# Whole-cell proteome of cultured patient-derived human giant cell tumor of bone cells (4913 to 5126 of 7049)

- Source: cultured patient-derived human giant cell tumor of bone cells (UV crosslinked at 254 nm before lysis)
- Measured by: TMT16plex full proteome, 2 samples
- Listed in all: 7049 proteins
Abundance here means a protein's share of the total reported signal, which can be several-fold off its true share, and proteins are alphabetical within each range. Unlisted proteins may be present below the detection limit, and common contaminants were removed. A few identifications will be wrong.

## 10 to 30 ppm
Gene	Accession	Protein name
ACOT8	O14734	Acyl-coenzyme A thioesterase 8
AGFG2	O95081	Arf-GAP domain and FG repeat-containing protein 2
AP4M1	C9JC87	AP-4 complex subunit mu-1
ARHGEF6	Q15052	Rho guanine nucleotide exchange factor 6
ARL8A	Q96BM9	ADP-ribosylation factor-like protein 8A
ASDURF	L0R819	ASNSD1 upstream open reading frame protein
ATAD3B	Q5T9A4	ATPase family AAA domain-containing protein 3B
ATF7	P17544	Cyclic AMP-dependent transcription factor ATF-7
ATG12	O94817	Ubiquitin-like protein ATG12
ATP13A3	Q9H7F0	Polyamine-transporting ATPase 13A3
B4GAT1	O43505	Beta-1,4-glucuronyltransferase 1
BANP	Q8N9N5	Protein BANP
BCAM	P50895	Basal cell adhesion molecule
BCKDHB	P21953	2-oxoisovalerate dehydrogenase subunit beta, mitochondrial
BDH2	Q9BUT1	Dehydrogenase/reductase SDR family member 6
BEND3	Q5T5X7	BEN domain-containing protein 3
BICC1	Q9H694	Protein bicaudal C homolog 1
BUD31	C9JCD9	Protein BUD31 homolog
C8orf33	Q9H7E9	UPF0488 protein C8orf33
CALCOCO1	Q9P1Z2	Calcium-binding and coiled-coil domain-containing protein 1
CBX2	Q14781	Chromobox protein homolog 2
CBX4	O00257	E3 SUMO-protein ligase CBX4
CD55	B1AP13	Complement decay-accelerating factor
CD81	A6NMH8	Tetraspanin
CDR2	Q01850	Cerebellar degeneration-related protein 2
CDS2	O95674	Phosphatidate cytidylyltransferase 2
CEP152	O94986	Centrosomal protein of 152 kDa
CEP76	Q8TAP6	Centrosomal protein of 76 kDa
CHAC2	Q8WUX2	Glutathione-specific gamma-glutamylcyclotransferase 2
CHEK2	O96017	Serine/threonine-protein kinase Chk2
CHST14	Q8NCH0	Carbohydrate sulfotransferase 14
CLCN3	A0A087WU31	Chloride channel protein
CNOT7	Q9UIV1	CCR4-NOT transcription complex subunit 7
CRTC1	M0QX46	CREB-regulated transcription coactivator 1
CSNK1E	P49674	Casein kinase I isoform epsilon
DCAF11	Q8TEB1	DDB1- and CUL4-associated factor 11
DCAKD	K7ESP4	Dephospho-CoA kinase domain-containing protein
DENND2B	P78524	DENN domain-containing protein 2B
DNAH2	Q9P225	Dynein axonemal heavy chain 2
DNAJB14	Q8TBM8	DnaJ homolog subfamily B member 14
DNAJB2	C9JRD2	DnaJ homolog subfamily B member 2
DTD1	A0A087WZV9	D-tyrosyl-tRNA(Tyr) deacylase
DUSP11	O75319	RNA/RNP complex-1-interacting phosphatase
DVL3	Q92997	Segment polarity protein dishevelled homolog DVL-3
DXO	O77932	Decapping and exoribonuclease protein
ECM1	Q16610	Extracellular matrix protein 1
EDRF1	H0Y353	Erythroid differentiation-related factor 1
EHHADH	Q08426	Peroxisomal bifunctional enzyme
EIF1	K7EM18	Eukaryotic translation initiation factor 1
ELL	P55199	RNA polymerase II elongation factor ELL
EXT1	Q16394	Exostosin-1
FAM118B	E9PMJ2	Protein FAM118B
FAU	E9PR30	40S ribosomal protein S30
FLYWCH2	I3L1Y9	FLYWCH family member 2
FMO3	P31513	Flavin-containing monooxygenase 3
FOXK2	A0A087WXM0	Forkhead box protein K2
FOXO3	O43524	Forkhead box protein O3
FRMD8	E9PS62	FERM domain-containing protein 8
GHDC	K7ESN3	GH3 domain-containing protein
GLA	P06280	Alpha-galactosidase A
GNA12	Q03113	Guanine nucleotide-binding protein subunit alpha-12
GRN	P28799	Progranulin
GSTT1	P30711	Glutathione S-transferase theta-1
GTPBP2	Q9BX10	GTP-binding protein 2
HAX1	O00165	HCLS1-associated protein X-1
HCFC2	Q9Y5Z7	Host cell factor 2
HEBP2	Q9Y5Z4	Heme-binding protein 2
HEG1	Q9ULI3	Protein HEG homolog 1
HELZ2	Q9BYK8	3'-5' exoribonuclease HELZ2
HLCS	P50747	Biotin--protein ligase
HMGN1	P05114	Non-histone chromosomal protein HMG-14
HPF1	Q9NWY4	Histone PARylation factor 1
IBTK	E7EPI0	Inhibitor of Bruton tyrosine kinase
INA	Q16352	Alpha-internexin
INO80	Q9ULG1	Chromatin-remodeling ATPase INO80
INPP4A	Q96PE3	Inositol polyphosphate-4-phosphatase type I A
ITGA4	P13612	Integrin alpha-4
ITPK1	Q13572	Inositol-tetrakisphosphate 1-kinase
ITPRIP	Q8IWB1	Inositol 1,4,5-trisphosphate receptor-interacting protein
KANK1	Q14678	KN motif and ankyrin repeat domain-containing protein 1
KBTBD2	Q8IY47	Kelch repeat and BTB domain-containing protein 2
KDM6A	A0A087X0R0	Lysine-specific demethylase 6A
KIF3B	O15066	Kinesin-like protein KIF3B
LIMCH1	G5EA03	LIM and calponin homology domains-containing protein 1
LRCH1	Q9Y2L9	Leucine-rich repeat and calponin homology domain-containing protein 1
LRRC17	Q8N6Y2	Leucine-rich repeat-containing protein 17
LRRC8D	Q7L1W4	Volume-regulated anion channel subunit LRRC8D
MACO1	Q8N5G2	Macoilin
MAGI3	Q5TCQ9	Membrane-associated guanylate kinase, WW and PDZ domain-containing protein 3
MAN2B2	E9PCD7	Alpha-mannosidase
MCRIP1	C9JLW8	Mapk-regulated corepressor-interacting protein 1
MED20	A0A087X1F4	Mediator of RNA polymerase II transcription subunit 20
MED7	E5RIE8	Mediator of RNA polymerase II transcription subunit 7
MED8	Q96G25	Mediator of RNA polymerase II transcription subunit 8
METTL1	Q9UBP6	tRNA (guanine-N(7)-)-methyltransferase
METTL17	Q9H7H0	Ribosome assembly protein METTL17, mitochondrial
MICU2	Q8IYU8	Calcium uptake protein 2, mitochondrial
MIEF1	B0QY95	Mitochondrial dynamics protein MID51
MKKS	Q9HB66	Alternative protein MKKS
MMP1	P03956	Interstitial collagenase
MRPL41	Q8IXM3	Large ribosomal subunit protein mL41
MTG1	E7EVK2	Mitochondrial ribosome-associated GTPase 1
MTMR10	Q9NXD2	Myotubularin-related protein 10
NAA80	Q93015	N-alpha-acetyltransferase 80
NCAM2	H9KV31	Neural cell adhesion molecule 2
NCAPH2	A0A0A6YYG7	Condensin-2 complex subunit H2
NCDN	Q9UBB6	Neurochondrin
NDST1	P52848	Bifunctional heparan sulfate N-deacetylase/N-sulfotransferase 1
NFYC	E9PI99	Nuclear transcription factor Y subunit gamma
NHP2	Q9NX24	H/ACA ribonucleoprotein complex subunit 2
NKIRAS1	Q9NYS0	NF-kappa-B inhibitor-interacting Ras-like protein 1
NRDE2	Q9H7Z3	Nuclear exosome regulator NRDE2
NSUN6	Q8TEA1	tRNA (cytosine(72)-C(5))-methyltransferase NSUN6
NUDT2	P50583	Bis(5'-nucleosyl)-tetraphosphatase [asymmetrical]
NUFIP1	Q9UHK0	FMR1-interacting protein NUFIP1
OARD1	C9JNE2	O-acetyl-ADP-ribose deacetylase 1
PANX1	Q96RD7	Pannexin-1
PDK1	Q15118	[Pyruvate dehydrogenase (acetyl-transferring)] kinase isozyme 1, mitochondrial
PDSS1	Q5T2R2	All trans-polyprenyl-diphosphate synthase PDSS1
PFDN4	E9PQY2	Prefoldin subunit 4
PIGK	Q92643	GPI-anchor transamidase
PITPNC1	A0A0C4DGP0	Cytoplasmic phosphatidylinositol transfer protein 1
PLA2G15	B4DJW4	Group XV phospholipase A2
PNPLA2	Q96AD5	Patatin-like phospholipase domain-containing protein 2
POLB	E5RIJ0	DNA polymerase beta
POLE3	Q9NRF9	DNA polymerase epsilon subunit 3
PPP6R2	O75170	Serine/threonine-protein phosphatase 6 regulatory subunit 2
PRUNE2	A0A088AWP5	Protein prune homolog 2
PTAR1	Q7Z6K3	Protein prenyltransferase alpha subunit repeat-containing protein 1
PTGS1	P23219	Prostaglandin G/H synthase 1
PTPRJ	A0A087WTK0	Receptor-type tyrosine-protein phosphatase eta
PTRHD1	Q6GMV3	Putative peptidyl-tRNA hydrolase PTRHD1
PXDC1	Q5TGL8	PX domain-containing protein 1
RAB5B	P61020	Ras-related protein Rab-5B
RAB9A	P51151	Ras-related protein Rab-9A
RABAC1	M0R3D4	Prenylated Rab acceptor protein 1
RAD23A	P54725	UV excision repair protein RAD23 homolog A
RALGPS2	Q86X27	Ras-specific guanine nucleotide-releasing factor RalGPS2
RBBP9	A0A087WYQ5	Putative hydrolase RBBP9
RBKS	Q9H477	Ribokinase
RBMS1	P29558	RNA-binding motif, single-stranded-interacting protein 1
RDH14	Q9HBH5	Retinol dehydrogenase 14
RECQL4	O94761	ATP-dependent DNA helicase Q4
REEP6	Q96HR9	Receptor expression-enhancing protein 6
REXO1	Q8N1G1	RNA exonuclease 1 homolog
RFX5	F8W689	DNA-binding protein RFX5
RILPL1	Q5EBL4	RILP-like protein 1
RNASET2	A0A087WZM2	Ribonuclease T2
RNF220	Q5TDE7	E3 ubiquitin-protein ligase RNF220
RPA3	B5MC59	Replication protein A 14 kDa subunit
RPP14	O95059	Ribonuclease P protein subunit p14
RPS27	P42677	Small ribosomal subunit protein eS27
RYBP	Q8N488	RING1 and YY1-binding protein
SBF2	A0A087WZP7	Myotubularin-related protein 13
SCAMP4	Q969E2	Secretory carrier-associated membrane protein 4
SENP1	Q9P0U3	Sentrin-specific protease 1
SENP6	Q9GZR1	Sentrin-specific protease 6
SEPHS2	J3KR58	Selenide, water dikinase 2
SHFL	Q9NUL5	Shiftless antiviral inhibitor of ribosomal frameshifting protein
SIAE	Q9HAT2	Sialate O-acetylesterase
SIGMAR1	Q99720	Sigma non-opioid intracellular receptor 1
SKIC8	Q9GZS3	Superkiller complex protein 8
SLC25A32	Q9H2D1	Solute carrier family 25 member 32
SLC25A40	Q8TBP6	Mitochondrial glutathione transporter SLC25A40
SLC5A3	P53794	Sodium/myo-inositol cotransporter
SLC7A6	E7EPZ8	Y+L amino acid transporter 2
SMARCA1	B7ZLQ5	Probable global transcription activator SNF2L1
SMYD2	Q9NRG4	N-lysine methyltransferase SMYD2
SNUPN	H3BQR0	Snurportin-1
SNX30	Q5VWJ9	Sorting nexin-30
SPIRE1	Q08AE8	Protein spire homolog 1
SRI	C9J0K6	Sorcin
STAMBPL1	Q96FJ0	AMSH-like protease
STARD7	Q9NQZ5	StAR-related lipid transfer protein 7, mitochondrial
STXBP4	E7EPP7	Syntaxin-binding protein 4
SV2A	Q7L0J3	Synaptic vesicle glycoprotein 2A
SVIP	Q8NHG7	Small VCP/p97-interacting protein
SYVN1	Q86TM6	E3 ubiquitin-protein ligase synoviolin
TADA3	O75528	Transcriptional adapter 3
TAF1	P21675	Transcription initiation factor TFIID subunit 1
TAF2	Q6P1X5	Transcription initiation factor TFIID subunit 2
TAF5	Q15542	Transcription initiation factor TFIID subunit 5
TCEAL4	Q96EI5	Transcription elongation factor A protein-like 4
TCF12	Q99081	Transcription factor 12
TEAD1	P28347	Transcriptional enhancer factor TEF-1
THNSL1	Q8IYQ7	Threonine synthase-like 1
TIMP2	P16035	Metalloproteinase inhibitor 2
TMEM223	A0PJW6	Transmembrane protein 223
TMEM65	Q6PI78	Transmembrane protein 65
TMEM68	E5RJI9	Transmembrane protein 68
TPRKB	Q9Y3C4	EKC/KEOPS complex subunit TPRKB
TRABD	J3KPT4	TraB domain-containing protein
TRAM2	Q15035	Translocating chain-associated membrane protein 2
TRAPPC1	Q9Y5R8	Trafficking protein particle complex subunit 1
TRIT1	Q9H3H1	tRNA dimethylallyltransferase
TSPAN9	B5MD23	Tetraspanin
TSPYL1	Q9H0U9	Testis-specific Y-encoded-like protein 1
TTL	Q8NG68	Tubulin--tyrosine ligase
TXNDC12	O95881	Thioredoxin domain-containing protein 12
ULBP2	Q9BZM5	UL16-binding protein 2
USP33	Q8TEY7	Ubiquitin carboxyl-terminal hydrolase 33
WIPF2	Q8TF74	WAS/WASL-interacting protein family member 2
XRCC4	Q13426	DNA repair protein XRCC4
ZBTB8OS	A0A087X0V4	Protein archease
ZFYVE21	Q9BQ24	Zinc finger FYVE domain-containing protein 21
ZNF143	E7EN86	Zinc finger protein 143
ZNF217	O75362	Zinc finger protein 217
ZNF318	Q5VUA4	Zinc finger protein 318
ZNF346	B7Z4J8	Zinc finger protein 346
ZNF462	Q96JM2	Zinc finger protein 462
ZNF574	A0A0C4DFM2	HCG1643764, isoform CRA_b
ZNF609	E7ERY8	Zinc finger protein 609
ZNF629	Q9UEG4	Zinc finger protein 629
ZNF768	H3BS42	Zinc finger protein 768